**Protein composition of control mouse heart tissue (1 to 209 of 1672)**

Whole mouse hearts were minced, extracted in RIPA buffer, digested with trypsin and analysed by label-free LC-MS/MS, with proteins quantified by spectral counting. These are control hearts from a study of a chemogenetic model in which hydrogen peroxide is generated in the developing heart before birth to cause oxidative stress and heart failure.

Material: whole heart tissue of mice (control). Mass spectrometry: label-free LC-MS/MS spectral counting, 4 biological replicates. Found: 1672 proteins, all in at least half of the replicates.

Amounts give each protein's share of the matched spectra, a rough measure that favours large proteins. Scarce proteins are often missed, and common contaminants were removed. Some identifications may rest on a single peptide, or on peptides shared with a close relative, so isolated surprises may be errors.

| gene name | accession | description | share (ppm) |
| --- | --- | --- | --- |
| Myh6 | Q02566 | Myosin-6 | 120000 |
| Myh7 | Q91Z83 | Myosin-7 | 32000 |
| Ttn | A2ASS6 | Titin | 25000 |
| Hba | P01942 | Hemoglobin subunit alpha | 21000 |
| Myh3 | P13541 | Myosin-3 | 17000 |
| Atp5f1a | Q03265 | ATP synthase F(1) complex subunit alpha, mitochondrial | 15000 |
| Actb | P60710 | Actin, cytoplasmic 1 | 14000 |
| Mb | P04247 | Myoglobin | 12000 |
| Atp5f1b | P56480 | ATP synthase F(1) complex catalytic subunit beta, mitochondrial | 12000 |
| Hbb-bs | A8DUK4 | Beta-globin | 11000 |
| Ckm | P07310 | Creatine kinase M-type | 10000 |
| Atp2a2 | O55143 | Sarcoplasmic/endoplasmic reticulum calcium ATPase 2 | 9900 |
| Gapdh | P16858 | Glyceraldehyde-3-phosphate dehydrogenase | 9700 |
| Myh8 | P13542 | Myosin-8 | 9200 |
| Acta2 | P62737 | Actin, aortic smooth muscle | 8400 |
| Hspd1 | P63038 | 60 kDa heat shock protein, mitochondrial | 8200 |
| Myl2 | P51667 | Myosin regulatory light chain 2, ventricular/cardiac muscle isoform | 7200 |
| Myl3 | P09542 | Myosin light chain 3 | 6900 |
| Hbb-b1 | P02088 | Hemoglobin subunit beta-1 | 5900 |
| Mybpc3 | O70468 | Myosin-binding protein C, cardiac-type | 5800 |
| Cycs | P62897 | Cytochrome c, somatic | 5800 |
| Aldoa | P05064 | Fructose-bisphosphate aldolase A | 5500 |
| Sptan1 | P16546 | Spectrin alpha chain, non-erythrocytic 1 | 5500 |
| Hspa8 | P63017 | Heat shock cognate 71 kDa protein | 5500 |
| Aco2 | Q99KI0 | Aconitate hydratase, mitochondrial | 5300 |
| Ybx1 | P62960 | Y-box-binding protein 1 | 5100 |
| Slc25a4 | P48962 | ADP/ATP translocase 1 | 5000 |
| Tpm3 | P21107 | Tropomyosin alpha-3 chain | 4600 |
| Tpi1 | P17751 | Triosephosphate isomerase | 4600 |
| Naca | P70670 | Nascent polypeptide-associated complex subunit alpha, muscle-specific form | 4400 |
| Eef1a1 | P10126 | Elongation factor 1-alpha 1 | 4400 |
| Vdac1 | Q60932 | Non-selective voltage-gated ion channel VDAC1 | 4300 |
| Ahnak | E9Q616 | AHNAK nucleoprotein (desmoyokin) | 4200 |
| Ldhb | P16125 | L-lactate dehydrogenase B chain | 4200 |
| Hadha | Q8BMS1 | Trifunctional enzyme subunit alpha, mitochondrial | 4200 |
| Eno1 | P17182 | Alpha-enolase | 4100 |
| Vim | P20152 | Vimentin | 4100 |
| Ywhaz | P63101 | 14-3-3 protein zeta/delta | 3700 |
| Eef2 | P58252 | Elongation factor 2 | 3700 |
| Ywhab | Q9CQV8 | 14-3-3 protein beta/alpha | 3500 |
| Etfa | Q99LC5 | Electron transfer flavoprotein subunit alpha, mitochondrial | 3400 |
| Pkm | P52480 | Pyruvate kinase PKM | 3400 |
| Actn4 | P57780 | Alpha-actinin-4 | 3200 |
| Ywhaq | P68254 | 14-3-3 protein theta | 3100 |
| Hnrnpk | P61979 | Heterogeneous nuclear ribonucleoprotein K | 3100 |
| Vcl | Q64727 | Vinculin | 3100 |
| Tuba1b | P05213 | Tubulin alpha-1B chain | 3000 |
| Sptbn1 | Q62261 | Spectrin beta chain, non-erythrocytic 1 | 3000 |
| Myh9 | Q8VDD5 | Myosin-9 | 2900 |
| Hmgb2 | P30681 | High mobility group protein B2 | 2800 |
| Myl4 | P09541 | Myosin light chain 4 | 2800 |
| Dync1h1 | Q9JHU4 | Cytoplasmic dynein 1 heavy chain 1 | 2700 |
| Idh3b | A0A668KL51 | Isocitrate dehydrogenase | 2700 |
| Tpm1 | P58771 | Tropomyosin alpha-1 chain | 2700 |
| Uqcrc1 | Q9CZ13 | Cytochrome b-c1 complex subunit 1, mitochondrial | 2600 |
| Myl7 | Q9QVP4 | Myosin regulatory light chain 2, atrial isoform | 2600 |
| Idh2 | P54071 | Isocitrate dehydrogenase [NADP], mitochondrial | 2600 |
| Myh10 | Q61879 | Myosin-10 | 2500 |
| Tln1 | P26039 | Talin-1 | 2500 |
| Pgk1 | P09411 | Phosphoglycerate kinase 1 | 2400 |
| Hspa9 | P38647 | Stress-70 protein, mitochondrial | 2400 |
| Tnnt2 | P50752 | Troponin T, cardiac muscle | 2400 |
| Cltc | Q68FD5 | Clathrin heavy chain 1 | 2400 |
| Hsp90aa1 | P07901 | Heat shock protein HSP 90-alpha | 2300 |
| Flnc | Q8VHX6 | Filamin-C | 2300 |
| Ckb | Q04447 | Creatine kinase B-type | 2300 |
| Actn2 | Q9JI91 | Alpha-actinin-2 | 2200 |
| Ldha | P06151 | L-lactate dehydrogenase A chain | 2200 |
| Hba-a1 | Q91VB8 | Alpha globin 1 | 2100 |
| Marcks | P26645 | Myristoylated alanine-rich C-kinase substrate | 2100 |
| Hspa5 | P20029 | Endoplasmic reticulum chaperone BiP | 2100 |
| Acaa2 | Q8BWT1 | 3-ketoacyl-CoA thiolase, mitochondrial | 2100 |
| Tubb4b | P68372 | Tubulin beta-4B chain | 2100 |
| Uqcrfs1 | Q9CR68 | Cytochrome b-c1 complex subunit Rieske, mitochondrial | 2000 |
| Ubb | P0CG49 | Polyubiquitin-B | 2000 |
| Mdh2 | P08249 | Malate dehydrogenase, mitochondrial | 2000 |
| Mdh1 | P14152 | Malate dehydrogenase, cytoplasmic | 2000 |
| Gpi | P06745 | Glucose-6-phosphate isomerase | 1900 |
| Sdha | Q8K2B3 | Succinate dehydrogenase [ubiquinone] flavoprotein subunit, mitochondrial | 1900 |
| Acat1 | Q8QZT1 | Acetyl-CoA acetyltransferase, mitochondrial | 1900 |
| Sh3bgr | Q9WUZ7 | SH3 domain-binding glutamic acid-rich protein | 1900 |
| Ogdh | Q60597 | 2-oxoglutarate dehydrogenase complex component E1 | 1900 |
| Atp5f1d | Q9D3D9 | ATP synthase F(1) complex subunit delta, mitochondrial | 1900 |
| Prdx2 | Q61171 | Peroxiredoxin-2 | 1800 |
| Hspa4 | Q61316 | Heat shock 70 kDa protein 4 | 1800 |
| Acadvl | P50544 | Very long-chain specific acyl-CoA dehydrogenase, mitochondrial | 1800 |
| Atp5pd | Q9DCX2 | ATP synthase peripheral stalk subunit d, mitochondrial | 1800 |
| Ctnna1 | P26231 | Catenin alpha-1 | 1800 |
| Pgam2 | O70250 | Phosphoglycerate mutase 2 | 1700 |
| Pdhb | Q9D051 | Pyruvate dehydrogenase E1 component subunit beta, mitochondrial | 1700 |
| Srl | Q7TQ48 | Sarcalumenin | 1700 |
| Alb | P07724 | Albumin | 1700 |
| Cct2 | P80314 | T-complex protein 1 subunit beta | 1600 |
| Tnni3 | P48787 | Troponin I, cardiac muscle | 1600 |
| Myom1 | Q62234 | Myomesin-1 | 1600 |
| Vcp | Q01853 | Transitional endoplasmic reticulum ATPase | 1600 |
| Hsp90ab1 | P11499 | Heat shock protein HSP 90-beta | 1500 |
| Flna | Q8BTM8 | Filamin-A | 1500 |
| Fh | P97807 | Fumarate hydratase, mitochondrial | 1500 |
| P4hb | P09103 | Protein disulfide-isomerase | 1500 |
| Hnrnph1 | O35737 | Heterogeneous nuclear ribonucleoprotein H | 1500 |
| Ndufs1 | Q91VD9 | NADH-ubiquinone oxidoreductase 75 kDa subunit, mitochondrial | 1500 |
| Tln2 | Q71LX4 | Talin-2 | 1500 |
| Uba1 | Q02053 | Ubiquitin-like modifier-activating enzyme 1 | 1500 |
| Hnrnpf | Q9Z2X1 | Heterogeneous nuclear ribonucleoprotein F | 1500 |
| Cs | Q9CZU6 | Citrate synthase, mitochondrial | 1400 |
| Tnnc1 | P19123 | Troponin C, slow skeletal and cardiac muscles | 1400 |
| Pdia3 | P27773 | Protein disulfide-isomerase A3 | 1400 |
| Gsn | P13020 | Gelsolin | 1400 |
| Map4 | P27546 | Microtubule-associated protein 4 | 1400 |
| Dpysl3 | Q62188 | Dihydropyrimidinase-related protein 3 | 1400 |
| Pfn1 | P62962 | Profilin-1 | 1400 |
| Atp1a1 | Q8VDN2 | Sodium/potassium-transporting ATPase subunit alpha-1 | 1300 |
| Tpm4 | Q6IRU2 | Tropomyosin alpha-4 chain | 1300 |
| Tubb5 | P99024 | Tubulin beta-5 chain | 1300 |
| Uqcrc2 | Q9DB77 | Cytochrome b-c1 complex subunit 2, mitochondrial | 1300 |
| Rtn4 | Q99P72 | Reticulon-4 | 1300 |
| Ywhae | P62259 | 14-3-3 protein epsilon | 1300 |
| Pygm | Q9WUB3 | Glycogen phosphorylase, muscle form | 1300 |
| Smpx | Q9DC77 | Small muscular protein | 1200 |
| Hsp90b1 | P08113 | Endoplasmin | 1200 |
| Canx | P35564 | Calnexin | 1200 |
| Anxa5 | P48036 | Annexin A5 | 1200 |
| Ryr2 | E9Q401 | Ryanodine receptor 2 | 1200 |
| Pdia6 | Q922R8 | Protein disulfide-isomerase A6 | 1200 |
| Aldh1b1 | Q9CZS1 | Aldehyde dehydrogenase X, mitochondrial | 1200 |
| Acadl | P51174 | Long-chain specific acyl-CoA dehydrogenase, mitochondrial | 1200 |
| Pygb | Q8CI94 | Glycogen phosphorylase, brain form | 1200 |
| Hspa2 | P17156 | Heat shock-related 70 kDa protein 2 | 1200 |
| Lmnb1 | P14733 | Lamin-B1 | 1100 |
| Lrpprc | Q6PB66 | Leucine-rich PPR motif-containing protein, mitochondrial | 1100 |
| Myh11 | O08638 | Myosin-11 | 1100 |
| Anxa6 | P14824 | Annexin A6 | 1100 |
| Atp4a | Q64436 | Potassium-transporting ATPase alpha chain 1 | 1100 |
| Eif4a1 | P60843 | Eukaryotic initiation factor 4A-I | 1100 |
| Myom2 | Q14BI5 | Myomesin 2 | 1100 |
| Mtco2 | P00405 | Cytochrome c oxidase subunit 2 | 1100 |
| Slc25a3 | Q8VEM8 | Solute carrier family 25 member 3 | 1100 |
| Akap12 | Q9WTQ5 | A-kinase anchor protein 12 | 1100 |
| Slc25a12 | Q8BH59 | Electrogenic aspartate/glutamate antiporter SLC25A12, mitochondrial | 1100 |
| Cryab | P23927 | Alpha-crystallin B chain | 1100 |
| Ywhah | P68510 | 14-3-3 protein eta | 1100 |
| Anxa2 | P07356 | Annexin A2 | 1000 |
| Ak1 | Q9R0Y5 | Adenylate kinase isoenzyme 1 | 1000 |
| Hmgb1 | P63158 | High mobility group protein B1 | 1000 |
| Synpo2l | Q8BWB1 | Synaptopodin 2-like protein | 1000 |
| Fga | E9PV24 | Fibrinogen alpha chain | 1000 |
| Sucla2 | Q9Z2I9 | Succinate--CoA ligase [ADP-forming] subunit beta, mitochondrial | 1000 |
| Ppia | P17742 | Peptidyl-prolyl cis-trans isomerase A | 1000 |
| Calr | P14211 | Calreticulin | 980 |
| Ndufb7 | Q9CR61 | NADH dehydrogenase [ubiquinone] 1 beta subcomplex subunit 7 | 980 |
| Khsrp | Q3U0V1 | Far upstream element-binding protein 2 | 980 |
| Idh3g | P70404 | Isocitrate dehydrogenase [NAD] subunit gamma 1, mitochondrial | 970 |
| Ldb3 | Q9JKS4 | LIM domain-binding protein 3 | 950 |
| Immt | Q8CAQ8 | MICOS complex subunit Mic60 | 940 |
| Hnrnpm | Q9D0E1 | Heterogeneous nuclear ribonucleoprotein M | 930 |
| Afp | P02772 | Alpha-fetoprotein | 930 |
| Serpinh1 | P19324 | Serpin H1 | 930 |
| Pgm1 | Q9D0F9 | Phosphoglucomutase-1 | 920 |
| Cox5a | P12787 | Cytochrome c oxidase subunit 5A, mitochondrial | 920 |
| Hspb1 | P14602 | Heat shock protein beta-1 | 910 |
| Hspa1l | P16627 | Heat shock 70 kDa protein 1-like | 910 |
| Macf1 | Q9QXZ0 | Microtubule-actin cross-linking factor 1, isoforms 1/2/3/4 | 900 |
| Atp5pb | Q9CQQ7 | ATP synthase peripheral stalk subunit b, mitochondrial | 890 |
| Etfb | Q9DCW4 | Electron transfer flavoprotein subunit beta | 890 |
| Ncl | P09405 | Nucleolin | 890 |
| Eef1a2 | P62631 | Elongation factor 1-alpha 2 | 880 |
| Fasn | A0A0U1RNJ1 | Fatty acid synthase | 880 |
| Gdi2 | Q61598 | Rab GDP dissociation inhibitor beta | 870 |
| Tns1 | E9Q0S6 | Tensin-1 | 870 |
| Ugp2 | Q91ZJ5 | UTP--glucose-1-phosphate uridylyltransferase | 860 |
| Pgam1 | Q9DBJ1 | Phosphoglycerate mutase 1 | 860 |
| Atp5po | Q9DB20 | ATP synthase peripheral stalk subunit OSCP, mitochondrial | 850 |
| Cavin1 | O54724 | Caveolae-associated protein 1 | 850 |
| Eno3 | P21550 | Beta-enolase | 850 |
| Dnm1l | Q8K1M6 | Dynamin-1-like protein | 840 |
| Dpysl2 | O08553 | Dihydropyrimidinase-related protein 2 | 840 |
| Tpm3-rs7 | D3Z2H9 | Tropomyosin 3, related sequence 7 | 830 |
| Ipo5 | Q8BKC5 | Importin-5 | 820 |
| Phb2 | O35129 | Prohibitin-2 | 820 |
| Hdlbp | Q8VDJ3 | Vigilin | 810 |
| Ndufa10 | Q99LC3 | NADH dehydrogenase [ubiquinone] 1 alpha subcomplex subunit 10, mitochondrial | 810 |
| Igf2r | Q07113 | Cation-independent mannose-6-phosphate receptor | 810 |
| Calm1 | P0DP26 | Calmodulin-1 | 800 |
| Capns1 | O88456 | Calpain small subunit 1 | 800 |
| Lta4h | P24527 | Leukotriene A-4 hydrolase | 800 |
| Pgk2 | P09041 | Phosphoglycerate kinase 2 | 790 |
| Tufm | Q8BFR5 | Elongation factor Tu, mitochondrial | 790 |
| Des | P31001 | Desmin | 790 |
| Cct5 | P80316 | T-complex protein 1 subunit epsilon | 780 |
| Cyc1 | Q9D0M3 | Cytochrome c1, heme protein, mitochondrial | 770 |
| Ckap4 | Q8BMK4 | Cytoskeleton-associated protein 4 | 770 |
| Ewsr1 | Q61545 | RNA-binding protein EWS | 760 |
| Tcp1 | P11983 | T-complex protein 1 subunit alpha | 760 |
| Prpf8 | Q99PV0 | Pre-mRNA-processing-splicing factor 8 | 760 |
| Rpsa | P14206 | Small ribosomal subunit protein uS2 | 760 |
| Pfkm | P47857 | ATP-dependent 6-phosphofructokinase, muscle type | 740 |
| Cct4 | P80315 | T-complex protein 1 subunit delta | 740 |
| Cfl1 | P18760 | Cofilin-1 | 740 |
| Cand1 | Q6ZQ38 | Cullin-associated NEDD8-dissociated protein 1 | 740 |
| Vdac3 | Q60931 | Non-selective voltage-gated ion channel VDAC3 | 730 |
| Pdha1 | P35486 | Pyruvate dehydrogenase E1 component subunit alpha, somatic form, mitochondrial | 730 |
| Rps3 | P62908 | Small ribosomal subunit protein uS3 | 730 |
| Psmd2 | Q8VDM4 | 26S proteasome non-ATPase regulatory subunit 2 | 730 |
| Fn1 | P11276 | Fibronectin | 730 |
| Psmc3 | O88685 | 26S proteasome regulatory subunit 6A | 730 |
| Xirp1 | O70373 | Xin actin-binding repeat-containing protein 1 | 720 |
| Fam162a | Q9D6U8 | Protein FAM162A | 720 |
| Plec | Q9QXS1 | Plectin | 720 |

Values are each protein's share of all spectra in the sample, not absolute amounts. Cardiac myosin heavy chains, titin, myoglobin, creatine kinase and mitochondrial ATP synthase subunits lead the list, as expected for heart muscle. Fetal-type proteins such as Acta2 and Myl4 rank high, and Myh3 and Myh8 may partly reflect peptides shared with the cardiac myosins. Hemoglobin chains come from blood retained in the tissue.